## NKX2-1 (Homeobox protein Nkx-2.1) in Homo sapiens

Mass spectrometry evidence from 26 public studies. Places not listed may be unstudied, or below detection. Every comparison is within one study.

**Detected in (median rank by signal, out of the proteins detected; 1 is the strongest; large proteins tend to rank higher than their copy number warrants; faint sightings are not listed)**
- NCI-H660 cells [no. 490 of 9500 (1 study)]
- H441 cells [no. 1300 of 7600 (3 studies, 1300 to 2600)]
- thyroid [no. 720 of 1900 (1 study)]
- ABC-1 cells [no. 1100 of 3300 (1 study)]
- OVCAR-8 cells [no. 1500 of 6000 (1 study)]
- iPSC-derived astrocytes [no. 1700 of 6900 (2 studies, 1300 to 2200)]
- lymph node [no. 1300 of 2000 (1 study)]
- lung adenocarcinoma cells [no. 2700 of 7100 (2 studies, 2000 to 3400)]
- epithelium overlying fibroblastic foci [no. 1700 of 2500 (1 study)]
- neuroepithelial stem cells [no. 2000 of 3200 (1 study)]
- honeycomb cyst airway [no. 2300 of 3500 (1 study)]
- lung [no. 4100 of 8800 (3 studies, 3400 to 7500)]
- DU145 cells [no. 3600 of 6000 (1 study)]
- T-ALL cells [no. 5200 of 7500 (1 study)]

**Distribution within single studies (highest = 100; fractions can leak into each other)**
- bone cancer cell lines 100, thyroid cancer cells 22, prostate cancer cell lines 11, lung cancer cell lines 9, down to haematopoietic and lymphoid cancer cell lines 4

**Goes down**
- human neocortex-derived neuroepithelial stem cell cultures | 120 days of differentiation vs undifferentiated stem cells | 2× (n=2)
- human HCC827 lung adenocarcinoma cells | gefitinib-resistant HCC827/GR vs parental HCC827 | quantified only in HCC827 parental (n=3)
- human HMC3 microglial cells | Torin2 (24 h) vs DMSO | 2× (n=3)
- early-stage non-small cell lung cancer tumours | squamous cell carcinoma vs adenocarcinoma | 2.5× (n=32)
- human NCI-H510 small cell lung cancer cells with doxycycline-inducible ONECUT2 | ONECUT2 induction with doxycycline vs uninduced | 1.6× (n=4)
- human OMM2.5 uveal melanoma cells expressing Cas9 with a doxycycline-inducible CDS2 sgRNA | doxycycline-induced CDS2 knockout vs DMSO vehicle | 1.4× (n=3)

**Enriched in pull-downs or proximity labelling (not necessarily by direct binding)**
- co-immunoprecipitations from nuclear fractions of human NCI-H660 cells | anti-BAF155 pull-down vs rabbit IgG control | 7.6× (n=3)

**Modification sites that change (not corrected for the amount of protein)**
- S18 phosphorylation (P43699): human ML-1 cells | 10% serum (10 min) vs untreated | 5.5× higher (n=4)
- S23 phosphorylation (P43699): human ML-1 cells | 10% serum (10 min) vs untreated | 5.9× higher (n=4)